**Flavobacterium johnsoniae rpsF, Small ribosomal subunit protein bS6**

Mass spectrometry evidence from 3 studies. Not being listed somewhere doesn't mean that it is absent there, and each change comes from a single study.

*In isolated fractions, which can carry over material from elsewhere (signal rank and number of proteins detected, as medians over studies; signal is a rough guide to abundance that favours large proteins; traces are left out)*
cultured cells, membranes	no. 89 of 1600 (1 study)
cultured cells, outer membrane	no. 320 of 1800 (1 study)
cultured cells, soluble fraction	no. 570 of 2400 (1 study)